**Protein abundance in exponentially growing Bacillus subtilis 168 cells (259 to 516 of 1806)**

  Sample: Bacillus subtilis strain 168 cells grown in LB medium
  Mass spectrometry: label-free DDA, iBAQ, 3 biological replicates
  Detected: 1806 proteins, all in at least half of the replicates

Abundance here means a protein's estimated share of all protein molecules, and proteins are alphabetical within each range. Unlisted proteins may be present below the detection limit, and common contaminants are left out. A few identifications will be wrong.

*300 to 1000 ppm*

| gene name | protein name |
| --- | --- |
| argS | Arginine--tRNA ligase |
| asnS | Asparagine--tRNA ligase |
| atpH | ATP synthase subunit delta |
| azoR1 | FMN-dependent NADH:quinone oxidoreductase 1 |
| bglH | Aryl-phospho-beta-D-glucosidase BglH |
| brxB | Bacilliredoxin BrxB |
| brxC | Monothiol bacilliredoxin BrxC |
| cdd | Cytidine deaminase |
| clpC | Negative regulator of genetic competence ClpC/MecB |
| cmk | Cytidylate kinase |
| crh | HPr-like protein Crh |
| cymR | HTH-type transcriptional regulator CymR |
| ddl | D-alanine--D-alanine ligase |
| fabD | Malonyl CoA-acyl carrier protein transacylase |
| fabG | 3-oxoacyl-[acyl-carrier-protein] reductase FabG |
| fabL | Enoyl-[acyl-carrier-protein] reductase [NADPH] FabL |
| flgG | Flagellar basal-body rod protein FlgG |
| folE | GTP cyclohydrolase 1 |
| gapB | Glyceraldehyde-3-phosphate dehydrogenase 2 |
| gatB | Aspartyl/glutamyl-tRNA(Asn/Gln) amidotransferase subunit B |
| glmS | Glutamine--fructose-6-phosphate aminotransferase [isomerizing] |
| gltX | Glutamate--tRNA ligase |
| hxlA | 3-hexulose-6-phosphate synthase |
| licH | Probable 6-phospho-beta-glucosidase |
| lipA | Lipoyl synthase |
| lysS | Lysine--tRNA ligase |
| mapB | Methionine aminopeptidase 2 |
| metQ | Methionine-binding lipoprotein MetQ |
| mtlF | Mannitol-specific phosphotransferase enzyme IIA component |
| mtrB | Transcription attenuation protein MtrB |
| nadK2 | NAD kinase 2 |
| obg | GTPase Obg |
| opuAA | Glycine betaine transport ATP-binding protein OpuAA |
| panB | 3-methyl-2-oxobutanoate hydroxymethyltransferase |
| pckA | Phosphoenolpyruvate carboxykinase (ATP) |
| pdhI | Pyruvate dehydrogenase inhibitor |
| pdxT | Pyridoxal 5'-phosphate synthase subunit PdxT |
| pgcA | Phosphoglucomutase |
| prfA | Peptide chain release factor 1 |
| pyrH | Uridylate kinase |
| rnjA | Ribonuclease J1 |
| rsbW | Serine-protein kinase RsbW |
| rsfS | Ribosomal silencing factor RsfS |
| sacP | PTS system sucrose-specific EIIBC component |
| serS | Serine--tRNA ligase |
| speH | S-adenosylmethionine decarboxylase proenzyme |
| tcyA | L-cystine-binding protein TcyA |
| trmFO | Methylenetetrahydrofolate--tRNA-(uracil-5-)-methyltransferase TrmFO |
| ybeY | Endoribonuclease YbeY |
| yceE | Uncharacterized protein YceE |
| yfmS | Putative sensory transducer protein YfmS |
| yhbF | Uncharacterized protein YhbF |
| yhfK | Uncharacterized sugar epimerase YhfK |
| yitW | Fe-S protein maturation auxiliary factor YitW |
| yjcG | Putative phosphoesterase YjcG |
| yjjA | Uncharacterized protein YjjA |
| yjoA | Uncharacterized protein YjoA |
| yoxD | Uncharacterized oxidoreductase YoxD |
| yqgX | Probable metallo-hydrolase YqgX |
| yqhL | Uncharacterized protein YqhL |
| yqhY | Uncharacterized protein YqhY |
| ytkL | UPF0173 metal-dependent hydrolase YtkL |
| ytwF | Putative sulfurtransferase YtwF |
| yuaE | Uncharacterized protein YuaE |
| yxiE | Universal stress protein YxiE |
| yybJ | Uncharacterized ABC transporter ATP-binding protein YybJ |
| zwf | Glucose-6-phosphate 1-dehydrogenase |

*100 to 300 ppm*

| gene | protein |
| --- | --- |
| accA | Acetyl-coenzyme A carboxylase carboxyl transferase subunit alpha |
| accC1 | Biotin carboxylase 1 |
| accD | Acetyl-coenzyme A carboxylase carboxyl transferase subunit beta |
| alsD | Alpha-acetolactate decarboxylase |
| aroA | 3-phosphoshikimate 1-carboxyvinyltransferase |
| aroC | Chorismate synthase |
| aroH | Chorismate mutase AroH |
| asnB | Asparagine synthetase [glutamine-hydrolyzing] 1 |
| aspS | Aspartate--tRNA(Asp/Asn) ligase |
| atpG | ATP synthase gamma chain |
| bfmBAA | 2-oxoisovalerate dehydrogenase subunit alpha |
| bfmBAB | 2-oxoisovalerate dehydrogenase subunit beta |
| bglP | PTS system beta-glucoside-specific EIIBCA component |
| chdC | Coproheme decarboxylase |
| cheW | Chemotaxis protein CheW |
| copZ | Copper chaperone CopZ |
| cpfC | Coproporphyrin III ferrochelatase |
| csbD | Stress response protein CsbD |
| cshB | DEAD-box ATP-dependent RNA helicase CshB |
| cutI | Copper-binding protein CutI |
| dacA | D-alanyl-D-alanine carboxypeptidase DacA |
| dapB | 4-hydroxy-tetrahydrodipicolinate reductase |
| darA | Cyclic di-AMP receptor A |
| defB | Peptide deformylase 2 |
| der | GTPase Der |
| dltA | D-alanine--D-alanyl carrier protein ligase |
| dltD | Protein DltD |
| dnaJ | Chaperone protein DnaJ |
| engB | Probable GTP-binding protein EngB |
| era | GTPase Era |
| fabHA | Beta-ketoacyl-[acyl-carrier-protein] synthase III 1 |
| fabI | Enoyl-[acyl-carrier-protein] reductase [NADH] FabI |
| fliY | Flagellar motor switch phosphatase FliY |
| folD | Bifunctional protein FolD |
| ftsE | Cell division ATP-binding protein FtsE |
| ftsX | Cell division protein FtsX |
| fur | Ferric uptake regulation protein |
| galE | UDP-glucose 4-epimerase |
| glmU | Bifunctional protein GlmU |
| glpX | Fructose-1,6-bisphosphatase class 2 |
| glyS | Glycine--tRNA ligase beta subunit |
| gntZ | 6-phosphogluconate dehydrogenase, NAD(+)-dependent, decarboxylating |
| gpsA | Glycerol-3-phosphate dehydrogenase [NAD(P)+] |
| gsaB | Glutamate-1-semialdehyde 2,1-aminomutase 2 |
| gsiB | Glucose starvation-inducible protein B |
| hemL | Glutamate-1-semialdehyde 2,1-aminomutase |
| hslO | 33 kDa chaperonin |
| htpX | Protease HtpX homolog |
| ileS | Isoleucine--tRNA ligase |
| ilvK | Branched-chain-amino-acid aminotransferase 2 |
| iolW | scyllo-inositol 2-dehydrogenase (NADP(+)) IolW |
| ispF | 2-C-methyl-D-erythritol 2,4-cyclodiphosphate synthase |
| ispG | 4-hydroxy-3-methylbut-2-en-1-yl diphosphate synthase (flavodoxin) |
| katA | Vegetative catalase |
| leuS | Leucine--tRNA ligase |
| lexA | LexA repressor |
| licA | Lichenan-specific phosphotransferase enzyme IIA component |
| lipM | Octanoyltransferase LipM |
| lplJ | Lipoate-protein ligase LplJ |
| lrgB | Antiholin-like protein LrgB |
| lutA | Lactate utilization protein A |
| lutB | Lactate utilization protein B |
| manP | PTS system mannose-specific EIIBCA component |
| metN | Methionine import ATP-binding protein MetN |
| minD | Septum site-determining protein MinD |
| misCA | Membrane protein insertase MisCA |
| msrA | Peptide methionine sulfoxide reductase MsrA |
| mtnN | 5'-methylthioadenosine/S-adenosylhomocysteine nucleosidase |
| murB | UDP-N-acetylenolpyruvoylglucosamine reductase |
| murC | UDP-N-acetylmuramate--L-alanine ligase |
| mutS | DNA mismatch repair protein MutS |
| nfrA1 | FMN reductase (NADPH) |
| nusB | Transcription antitermination protein NusB |
| ohrB | Organic hydroperoxide resistance protein OhrB |
| oppF | Oligopeptide transport ATP-binding protein OppF |
| pdxK | Pyridoxine kinase |
| pepF | Oligopeptidase PepF |
| pepT | Peptidase T |
| perR | Peroxide operon regulator |
| pheS | Phenylalanine--tRNA ligase alpha subunit |
| pheT | Phenylalanine--tRNA ligase beta subunit |
| prfB | Peptide chain release factor 2 |
| proS | Proline--tRNA ligase |
| ptsA | Phosphotransferase enzyme IIA component PtsA |
| ptsG | PTS system glucose-specific EIICBA component |
| purA | Adenylosuccinate synthetase |
| purT | Formate-dependent phosphoribosylglycinamide formyltransferase |
| qoxB | Quinol oxidase subunit 1 |
| queF | NADPH-dependent 7-cyano-7-deazaguanine reductase |
| racE | Glutamate racemase 1 |
| rbfA | Ribosome-binding factor A |
| rbsC | Ribose import permease protein RbsC |
| rho | Transcription termination factor Rho |
| ridA | 2-iminobutanoate/2-iminopropanoate deaminase |
| rimP | Ribosome maturation factor RimP |
| rnjB | Ribonuclease J2 |
| rny | Ribonuclease Y |
| rpmGB | Large ribosomal subunit protein bL33B |
| rqcP | RQC P-site tRNA stabilizing factor |
| rqcP2 | Ribosome-associated protein quality control protein P2 |
| sacA | Sucrose-6-phosphate hydrolase |
| secA | Protein translocase subunit SecA |
| sepF | Cell division protein SepF |
| serA | D-3-phosphoglycerate dehydrogenase |
| serB | Phosphoserine phosphatase |
| sigA | RNA polymerase sigma factor SigA |
| speB | Agmatinase |
| spo0M | Sporulation-control protein spo0M |
| sppA | Putative signal peptide peptidase SppA |
| sufS | Cysteine desulfurase SufS |
| sufU | Zinc-dependent sulfurtransferase SufU |
| sunI | Sublancin immunity protein SunI |
| swrC | Swarming motility protein SwrC |
| tagD | Glycerol-3-phosphate cytidylyltransferase |
| tagU | Polyisoprenyl-teichoic acid--peptidoglycan teichoic acid transferase TagU |
| tcdA | tRNA threonylcarbamoyladenosine dehydratase |
| thrS | Threonine--tRNA ligase 1 |
| treA | Trehalose-6-phosphate hydrolase |
| trhO | tRNA uridine(34) hydroxylase |
| trpS | Tryptophan--tRNA ligase |
| trxB | Thioredoxin reductase |
| tyrS1 | Tyrosine--tRNA ligase 1 |
| walR | Transcriptional regulatory protein WalR |
| xseB | Exodeoxyribonuclease 7 small subunit |
| yccF | Uncharacterized protein YccF |
| yclQ | Petrobactin-binding protein YclQ |
| ycnE | Putative monooxygenase YcnE |
| ydaG | General stress protein 26 |
| ydjI | Uncharacterized protein YdjI |
| ydjO | Uncharacterized protein YdjO |
| yeeI | Probable transcriptional regulatory protein YeeI |
| yfhC | Putative NAD(P)H nitroreductase YfhC |
| yfhH | Uncharacterized protein YfhH |
| yfiY | Probable siderophore-binding lipoprotein YfiY |
| yfkM | General stress protein 18 |
| yfkO | Putative NAD(P)H nitroreductase YfkO |
| yflT | General stress protein 17M |
| yfmC | Fe(3+)-citrate-binding protein YfmC |
| yfmT | Benzaldehyde dehydrogenase YfmT |
| ygaF | Peroxiredoxin Bcp |
| yhaH | Uncharacterized membrane protein YhaH |
| yhbJ | Putative efflux system component YhbJ |
| yhcB | Uncharacterized protein YhcB |
| yhgE | Uncharacterized protein YhgE |
| yitK | Nucleotide-binding protein BSU11020 |
| yjbL | UPF0738 protein YjbL |
| ykaA | UPF0111 protein YkaA |
| ykpA | Uncharacterized ABC transporter ATP-binding protein YkpA |
| ykrA | Putative phosphatase YkrA |
| ykzW | Uncharacterized protein YkzW |
| ylaL | Uncharacterized protein YlaL |
| ylaN | UPF0358 protein YlaN |
| ylbA | Uncharacterized protein YlbA |
| yloU | Uncharacterized protein YloU |
| ylyB | Uncharacterized RNA pseudouridine synthase YlyB |
| ymcA | Uncharacterized protein YmcA |
| ymdB | 2',3'-cyclic-nucleotide 2'-phosphodiesterase |
| yndB | Uncharacterized protein YndB |
| yneT | Uncharacterized protein YneT |
| yodC | Putative NAD(P)H nitroreductase YodC |
| yodJ | Putative carboxypeptidase YodJ |
| yozC | Uncharacterized protein YozC |
| ypbS | Uncharacterized protein YpbS |
| ypjQ | Uncharacterized protein YpjQ |
| ypmA | Uncharacterized protein YpmA |
| ypwA | Carboxypeptidase 1 |
| yqaP | Uncharacterized protein YqaP |
| yqeG | Probable phosphatase YqeG |
| yqgV | UPF0045 protein YqgV |
| yqiG | Probable NADH-dependent flavin oxidoreductase YqiG |
| yqkB | Uncharacterized protein YqkB |
| yqzD | Uncharacterized protein YqzD |
| yraA | Putative cysteine protease YraA |
| yrhD | Uncharacterized protein YrhD |
| ysnA | dITP/XTP pyrophosphatase |
| ytmB | Uncharacterized protein YtmB |
| ytxG | UPF0478 protein YtxG |
| yubF | Uncharacterized membrane protein YubF |
| yueH | Uncharacterized protein YueH |
| yugJ | Probable NADH-dependent butanol dehydrogenase 1 |
| yurR | Uncharacterized oxidoreductase YurR |
| yurT | Uncharacterized protein YurT |
| yusI | Uncharacterized protein YusI |
| yutF | 5'-nucleotidase YutF |
| ywbC | Uncharacterized protein YwbC |
| ywdI | Uncharacterized protein YwdI |
| ywhD | Uncharacterized protein YwhD |
| ywlF | Putative sugar phosphate isomerase YwlF |
| ywsB | Cell wall-binding protein YwsB |
| ywtE | 5-amino-6-(5-phospho-D-ribitylamino)uracil phosphatase YwtE |
| zur | Zinc-specific metallo-regulatory protein |